ADNP Activity-dependent neuroprotector homeobox protein, Homo sapiens [Q9H2P0] (entries 1 to 251 of 755)

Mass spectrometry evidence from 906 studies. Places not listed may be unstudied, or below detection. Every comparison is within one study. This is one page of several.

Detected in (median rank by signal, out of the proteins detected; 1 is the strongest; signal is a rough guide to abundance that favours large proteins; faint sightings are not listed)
• RC-K8 cells [rank 110 of 7800 (1 study)]
• D283 Med cells [rank 170 of 9600 (1 study)]
• iPSC-derived neuronal cells [rank 300 of 7600 (1 study)]
• iPSC-derived neural cells [rank 350 of 8300 (1 study)]
• JJN-3 cells [rank 360 of 8400 (1 study)]
• NCI-H929 cells [rank 440 of 8500 (1 study)]
• 1321N1 cells [rank 520 of 11000 (1 study)]
• SNU-C5 cells (Homo sapiens with Escherichia coli) [rank 520 of 9100 (1 study)]
• SNU-C5 cells [rank 500 of 8000 (1 study)]
• LM2 cells [rank 530 of 7400 (1 study)]
• embryoid bodies [rank 540 of 7200 (1 study)]
• MCF7 and T47D cells [rank 560 of 7400 (1 study)]
• MEL202 R625G-DEG cells [rank 580 of 7900 (1 study)]
• NALM-6 cells [rank 630 of 8100 (1 study)]
• T-ALL cells [rank 610 of 7500 (1 study)]
• VCaP cells [rank 580 of 6300 (2 studies, 580 to 590)]
• MAST109 cells [rank 730 of 8700 (1 study)]
• Mast97 cells [rank 730 of 8700 (1 study)]
• BT-20 cells [rank 710 of 8100 (1 study)]
• KCNR cells [rank 760 of 8700 (1 study)]
• C-28/I2 cells [rank 530 of 3800 (1 study)]
• SK-N-BE(2) cells (Homo sapiens with Human alphaherpesvirus 3) [rank 650 of 5600 (1 study)]
• OCI-Ly1 cells [rank 780 of 7900 (1 study)]
• CHP-212 cells [rank 380 of 1900 (1 study)]
• anterior lens capsule [rank 670 of 5500 (1 study)]
• MDA-MB-435 cells [rank 410 of 2000 (1 study)]
• HL-60 cells [rank 700 of 5700 (3 studies, 610 to 1500)]
• urothelial tumoroids [rank 580 of 3800 (1 study)]
• OMM2.3 cells [rank 570 of 3300 (1 study)]
• urothelial cells [rank 860 of 7500 (1 study)]
• urothelial cells (Homo sapiens with BK polyomavirus) [rank 880 of 7500 (1 study)]
• HCCLM3 cells [rank 780 of 5800 (1 study)]
• Merkel cell carcinoma xenograft tumor (Homo sapiens with Mus musculus) [rank 1100 of 11000 (1 study)]
• MOLT-4 cells [rank 770 of 5600 (2 studies, 530 to 1000)]
• colorectal cancer organoids [rank 820 of 6200 (3 studies, 770 to 1900)]
• LS180 cells [rank 1100 of 11000 (1 study)]
• embryonic stem cells [rank 910 of 7100 (6 studies, 370 to 2200)]
• K029A cells [rank 880 of 6600 (1 study)]
• TEX cells [rank 900 of 6800 (1 study)]
• CD34+ hematopoietic stem/progenitor cells [rank 920 of 7000 (1 study)]
• SCC13 cells [rank 730 of 4400 (1 study)]
• KYSE-270 cells [rank 1000 of 8300 (1 study)]
• acute myeloid leukemia cells [rank 730 of 4300 (1 study)]
• mammary xenograft tumor (Homo sapiens with Mus musculus) [rank 1000 of 8100 (1 study)]
• cervical squamous cell carcinoma cells [rank 900 of 6300 (1 study)]
• cultured breast cell line [rank 950 of 6900 (1 study)]
• PEO1 cells [rank 910 of 6300 (1 study)]
• Flp-In T-REx 293 cells [rank 1100 of 8300 (1 study)]
• ovarian clear cell carcinoma cells [rank 910 of 6100 (1 study)]
• JeKo-1 cells [rank 870 of 5500 (1 study)]
• SK-MEL-28 cells [rank 1200 of 11000 (1 study)]
• pluripotent stem cell-derived neurons [rank 750 of 4100 (1 study)]
• Hep3B2.1-7 cells [rank 960 of 6600 (1 study)]
• renal proximal tubular epithelial cells [rank 1000 of 7500 (1 study)]
• OV231 cells [rank 1000 of 7200 (1 study)]
• renal proximal tubular epithelial cells (Homo sapiens with BK polyomavirus) [rank 1100 of 7500 (1 study)]
• iPSC-derived retinal pigment epithelium [rank 1100 of 7600 (1 study)]
• TT cells [rank 1100 of 8100 (1 study)]
• KBM-7 cells [rank 1100 of 7500 (1 study)]
• A549 cells (Homo sapiens with Simian adenovirus Y25 with Severe acute respiratory syndrome coronavirus 2) [rank 990 of 6400 (1 study)]
• TIG-3 cells [rank 1000 of 6700 (1 study)]
• MD55A3 cells [rank 1100 of 7700 (1 study)]
• KM12L4a cells [rank 940 of 5600 (1 study)]
• 1BR3-hTERT cells [rank 1100 of 7400 (1 study)]
• COR-L24 cells [rank 1200 of 8500 (1 study)]
• RS4;11 cells [rank 970 of 5800 (1 study)]
• NBL-S cells [rank 810 of 3900 (1 study)]
• neural stem cell spheroids [rank 670 of 2600 (1 study)]
• cancer cell lines [rank 1100 of 6900 (2 studies, 440 to 1700)]
• NCI-H292 cells [rank 1000 of 6000 (1 study)]
• glioma stem cells [rank 1100 of 7000 (3 studies, 1100 to 2100)]
• iPSC-derived cardiac cells [rank 1100 of 6800 (1 study)]
• OVCAR-8 cells [rank 1100 of 6300 (2 studies)]
• naive pluripotent stem cells [rank 880 of 4300 (1 study)]
• medulloblastoma tumor [rank 1200 of 8300 (1 study)]
• medulloblastoma [rank 1200 of 7700 (2 studies)]
• B-ALL cells [rank 580 of 1800 (1 study)]
• SNU-423 cells [rank 1100 of 6600 (1 study)]
• RH36 cells [rank 910 of 4300 (1 study)]
• SW480 and SW620 cells [rank 840 of 3700 (1 study)]
• OCI-AML3 cells [rank 1000 of 5200 (2 studies, 740 to 1300)]
• SU.86.86 cells [rank 1300 of 7900 (1 study)]
• SK-N-BE(2) cells [rank 1100 of 6600 (2 studies, 540 to 1800)]
• Ewing sarcoma xenograft tumors (Homo sapiens with Mus musculus) [rank 1100 of 5600 (1 study)]
• N/TERT-1 keratinocytes [rank 1200 of 6900 (1 study)]
• LNCaP AI cells [rank 1200 of 6700 (1 study)]
• 451Lu cells [rank 920 of 4000 (1 study)]
• HFFF-TERT fibroblasts (Homo sapiens with Human betaherpesvirus 5) [rank 1200 of 7000 (2 studies, 870 to 1600)]
• Huh7 cells (Homo sapiens with MERS coronavirus) [rank 1200 of 6900 (1 study)]
• Caco-2 cells (Homo sapiens with Severe acute respiratory syndrome coronavirus 2) [rank 1100 of 5100 (4 studies, 630 to 1700)]
• NCI-H660 cells [rank 1500 of 9500 (1 study)]
• 293T cells (Homo sapiens with Severe acute respiratory syndrome coronavirus 2) [rank 1300 of 7600 (1 study)]
• HLE-B3 cells [rank 1000 of 4600 (1 study)]
• SW620 cells [rank 1200 of 6500 (5 studies, 690 to 1800)]
• stem cell-derived cerebral organoids [rank 1100 of 5600 (1 study)]
• SW1990 cells [rank 1300 of 7000 (1 study)]
• PSN1 cells [rank 1500 of 8900 (1 study)]
• SH-SY5Y cells [rank 1400 of 7500 (13 studies, middle half 780 to 2000)]
• giant cell tumor of bone cells [rank 1300 of 7000 (1 study)]
• SEM cells [rank 1400 of 8100 (1 study)]
• osteosarcoma cells [rank 1300 of 7100 (1 study)]
• NLF cells [rank 970 of 3600 (1 study)]
• HaCaT cells (Homo sapiens with Human alphaherpesvirus 1) [rank 1200 of 5800 (1 study)]
• LS1034 cells [rank 1500 of 7900 (1 study)]
• gastric cancer cell lines [rank 1400 of 7500 (1 study)]
• neural progenitor cells [rank 1400 of 7300 (3 studies, 1100 to 1700)]
• H9 embryonic stem cells [rank 1100 of 4600 (1 study)]
• neurons [rank 1300 of 5800 (1 study)]
• RKO cells [rank 1300 of 5600 (8 studies, middle half 940 to 1500)]
• fibroblasts (Homo sapiens with Murine respirovirus) [rank 1500 of 7300 (1 study)]
• cortical plate [rank 860 of 2600 (1 study)]
• Huh7 cells (Homo sapiens with SARS coronavirus) [rank 1400 of 6500 (1 study)]
• tumor [rank 1300 of 6200 (1 study)]
• ME-1 cells [rank 1300 of 5800 (1 study)]
• pancreatic neuroendocrine neoplasm [rank 1400 of 7000 (1 study)]
• PLB-985 cells [rank 1300 of 5900 (1 study)]
• SW480 cells [rank 1400 of 6700 (8 studies, middle half 1100 to 2200)]
• U937 cells [rank 1300 of 5800 (5 studies, 630 to 2000)]
• HPAC cells [rank 1400 of 6100 (1 study)]
• SIG-M5 cells [rank 1300 of 5800 (1 study)]
• PeTa cells [rank 1100 of 3700 (1 study)]
• double-positive cells [rank 1300 of 5800 (1 study)]
• PL-21 cells [rank 1300 of 5700 (1 study)]
• A549 cells (Homo sapiens with Human adenovirus C serotype 5) [rank 1300 of 5600 (1 study)]
• induced neurons [rank 1400 of 6700 (4 studies, 870 to 2400)]
• SK-BR-3 cells [rank 1300 of 5600 (3 studies, 880 to 2100)]
• ventricular zone [rank 900 of 2600 (1 study)]
• UT-7 cells [rank 1400 of 5900 (1 study)]
• induced pluripotent stem cells [rank 1500 of 7300 (17 studies, middle half 1200 to 1900)]
• SK-N-SH cells (Homo sapiens with Severe acute respiratory syndrome coronavirus 2) [rank 1200 of 4600 (1 study)]
• iPSC-derived podocytes [rank 1000 of 3400 (1 study)]
• GP2d cells [rank 1400 of 6200 (1 study)]
• fibroblasts (Homo sapiens with Human betaherpesvirus 5) [rank 1500 of 6900 (1 study)]
• KM12 cells [rank 1300 of 5500 (2 studies, 1100 to 1600)]
• A549-hACE2 cells (Homo sapiens with Severe acute respiratory syndrome coronavirus 2) [rank 1500 of 6700 (1 study)]
• BT-474 cells [rank 1400 of 5800 (4 studies, 1000 to 2700)]
• A549-hACE2 cells [rank 1500 of 6700 (1 study)]
• SET-2 cells [rank 1400 of 5900 (1 study)]
• HPB-ALL cells [rank 1000 of 3200 (1 study)]
• EOL-1 cells [rank 1400 of 5900 (1 study)]
• ERα-CALUX cells [rank 1300 of 4700 (1 study)]
• lentoid bodies [rank 1700 of 8700 (1 study)]
• KMS-34 cells [rank 1300 of 4700 (1 study)]
• WaGa cells (Homo sapiens with Merkel cell polyomavirus) [rank 1200 of 4200 (1 study)]
• Kasumi-1 cells [rank 1200 of 4500 (3 studies, 890 to 1900)]
• DAOY cells [rank 1600 of 7000 (1 study)]
• telencephalic organoids [rank 1400 of 5900 (1 study)]
• iPSC-derived midbrain progenitor cells [rank 1500 of 6700 (1 study)]
• MCF-7 cells [rank 1300 of 5000 (27 studies, middle half 1000 to 2100)]
• OE33 cells [rank 1300 of 4600 (2 studies, 730 to 1800)]
• urothelial tumor cells [rank 1200 of 3700 (1 study)]
• GAMG cells [rank 1600 of 7000 (2 studies, 1500 to 1700)]
• iPSC-derived neurons [rank 1600 of 6800 (6 studies, 990 to 3800)]
• prostate tumor orthograft (Homo sapiens with Mus musculus) [rank 1000 of 3000 (1 study)]
• SKOV3-IP1 cells [rank 1500 of 6300 (1 study)]
• MM6 cells [rank 1500 of 5900 (1 study)]
• NB1 cells [rank 1800 of 8300 (2 studies, 600 to 2900)]
• diffuse intrinsic pontine glioma cells [rank 980 of 2600 (1 study)]
• QH cells [rank 1100 of 3500 (1 study)]
• AsPC-1 cells [rank 1400 of 5300 (2 studies, 1200 to 1600)]
• Calu-3 cells (Homo sapiens with Severe acute respiratory syndrome coronavirus 2) [rank 1700 of 7400 (4 studies, 560 to 2800)]
• T24 cells [rank 1500 of 5700 (3 studies, 1300 to 2700)]
• LOUCY cells [rank 1200 of 3600 (1 study)]
• HFFF-TERT fibroblasts [rank 1600 of 6900 (2 studies, 1100 to 2100)]
• OCI-AML2 cells [rank 1400 of 5200 (2 studies, 1300 to 1500)]
• SK-N-SH cells [rank 1100 of 3300 (1 study)]
• KG-1 cells [rank 1500 of 6000 (1 study)]
• iPSC-derived cortical neurons [rank 1500 of 5500 (2 studies, 1300 to 1600)]
• iPSC-derived astrocytes (Homo sapiens with JC polyomavirus) [rank 1700 of 7600 (1 study)]
• MDA-MB-468 cells [rank 1600 of 6200 (4 studies, 1000 to 1800)]
• CCRF-CEM cells [rank 1200 of 3600 (1 study)]
• neuroblastoma cells [rank 1000 of 2700 (2 studies, 720 to 1400)]
• U2OS cells [rank 1500 of 5900 (16 studies, middle half 1400 to 2200)]
• Huh7 cells (Homo sapiens with Severe acute respiratory syndrome coronavirus 2) [rank 1500 of 5900 (2 studies, 1400 to 1700)]
• Mono-Mac-6 cells [rank 1600 of 6000 (1 study)]
• A673 cells [rank 1500 of 5900 (2 studies, 1300 to 1800)]
• SF188 cells [rank 1100 of 2800 (1 study)]
• SaOS-2 cells [rank 1500 of 5400 (2 studies, 1200 to 1800)]
• BE(2)-C cells [rank 1500 of 5400 (2 studies)]
• Ewing sarcoma cells [rank 1700 of 7300 (1 study)]
• HFFF-TERT fibroblasts (Homo sapiens with Vaccinia virus) [rank 1700 of 6900 (2 studies, 1200 to 2200)]
• HBLAK cells [rank 1000 of 2400 (1 study)]
• P12-ICHIKAWA cells [rank 1200 of 3300 (1 study)]
• glioblastoma cells [rank 1500 of 5400 (4 studies, 1200 to 3500)]
• skin tumor [rank 1600 of 6500 (1 study)]
• mammary epithelial and breast cancer cell lines [rank 1400 of 4300 (1 study)]
• LNCaP cells [rank 1600 of 6000 (7 studies, 980 to 3700)]
• SD-1 cells [rank 1600 of 5700 (1 study)]
• Burkitt lymphoma tumor [rank 1400 of 4900 (1 study)]
• pancreatic cancer cells [rank 1600 of 6300 (3 studies, 620 to 1900)]
• THP-1 cells [rank 1500 of 5100 (15 studies, middle half 1100 to 1700)]
• testis [rank 1600 of 5700 (1 study)]
• MIA PaCa-2 cells [rank 1600 of 6100 (8 studies, middle half 1400 to 2000)]
• SUP-T1 cells [rank 1200 of 3100 (1 study)]
• iPSC-derived myoblasts [rank 1600 of 5700 (1 study)]
• OCI-AML5 cells [rank 1600 of 5900 (1 study)]
• A549 cells (Homo sapiens with Influenza A virus) [rank 1800 of 7100 (4 studies, 780 to 3000)]
• HK-2 cells (Homo sapiens with Severe acute respiratory syndrome coronavirus 2) [rank 1400 of 4300 (1 study)]
• A549 cells (Homo sapiens with Severe acute respiratory syndrome coronavirus 2) [rank 1400 of 4500 (3 studies, 1200 to 2100)]
• iPSC-derived cardiomyocytes [rank 1700 of 6100 (4 studies, 1600 to 2700)]
• hTERT RPE-1 cells [rank 1900 of 7800 (2 studies, 1400 to 2400)]
• MKL-1 cells (Homo sapiens with Merkel cell polyomavirus) [rank 1300 of 3900 (1 study)]
• A549 cells (Homo sapiens with Influenza B virus) [rank 1600 of 5300 (1 study)]
• HEK293 cells [rank 1700 of 6600 (39 studies, middle half 1300 to 2400)]
• HEK293 Flp-In cells [rank 2000 of 8400 (1 study)]
• CD34+ bone marrow cells [rank 1400 of 4100 (1 study)]
• retinal pigment epithelium [rank 1800 of 7100 (1 study)]
• THP-1 cells (Homo sapiens with Semliki Forest virus) [rank 1500 of 4900 (1 study)]
• ML-2 cells [rank 1600 of 5800 (1 study)]
• Panc 10.05 cells [rank 1600 of 5500 (1 study)]
• LM3 cells [rank 1600 of 5300 (1 study)]
• HCT116 cells [rank 1600 of 5400 (32 studies, middle half 1100 to 2100)]
• 293T cells [rank 1600 of 5400 (2 studies, 1300 to 1900)]
• HAP1 cells [rank 1800 of 7000 (12 studies, middle half 990 to 2200)]
• AC16 cells (Homo sapiens with Severe acute respiratory syndrome coronavirus 2) [rank 1400 of 4400 (1 study)]
• MOLT-16 cells [rank 1300 of 3400 (1 study)]
• ALL-SIL cells [rank 1300 of 3300 (1 study)]
• T47D cells [rank 1700 of 5700 (4 studies, 1600 to 2600)]
• OMM2.5 cells [rank 1300 of 3400 (1 study)]
• SK-MEL-147 cells [rank 2000 of 8000 (1 study)]
• SCaBER cells [rank 1600 of 5400 (1 study)]
• fibroblasts [rank 1900 of 7300 (3 studies, 1500 to 2600)]
• Calu-3 cells [rank 1900 of 7400 (2 studies, 1000 to 2800)]
• peripheral blood leukocytes [rank 1400 of 4100 (1 study)]
• ovarian tumor [rank 1900 of 7300 (3 studies, 1300 to 3300)]
• mobilized peripheral blood CD34+ cells [rank 2000 of 8300 (1 study)]
• HaCaT cells [rank 1700 of 5800 (5 studies, 1200 to 3500)]
• OV81.2 cells [rank 1900 of 7200 (1 study)]
• PNT1A cells [rank 1600 of 5300 (1 study)]
• pancreatic cancer cell lines [rank 1300 of 3500 (1 study)]
• SW48 cells [rank 1300 of 3400 (1 study)]
• SK-N-SH cells (Homo sapiens with Japanese encephalitis virus) [rank 1300 of 3200 (1 study)]
• HMC3 cells [rank 2000 of 8100 (2 studies, 1600 to 2400)]
• SUM159PT cells [rank 1700 of 5600 (5 studies, 1300 to 3300)]
• A375 cells [rank 1800 of 6000 (13 studies, middle half 1300 to 2300)]
• SK-N-SH cells (Homo sapiens with West Nile virus) [rank 1300 of 3200 (1 study)]
• HSB-2 cells [rank 1300 of 3300 (1 study)]
• hESC-derived organoids [rank 1900 of 7200 (1 study)]
• PEER cells [rank 1300 of 3400 (1 study)]
• midbrain organoids [rank 1500 of 4400 (2 studies, 1200 to 1800)]
• mesangial cells [rank 1900 of 6800 (1 study)]
• cortical organoids [rank 1600 of 4900 (4 studies, 780 to 2200)]
• CD4+ T cells [rank 2000 of 7700 (2 studies, 1200 to 2900)]
• OKF6/TERT1 cells [rank 1500 of 4100 (1 study)]
• MDA-MB-231-LM2 cells [rank 1700 of 5600 (1 study)]
• A-498 cells [rank 1700 of 5300 (2 studies, 1400 to 1900)]
• CuFi-5 cells [rank 1400 of 3700 (1 study)]
• bone marrow mesenchymal stem cells [rank 1900 of 7100 (1 study)]
• T-REx-293 cells [rank 1900 of 7100 (2 studies, 1700 to 2200)]
• iPSC-derived cardioids [rank 1600 of 4600 (1 study)]
• Ishikawa cells [rank 1700 of 5400 (2 studies, 1000 to 2400)]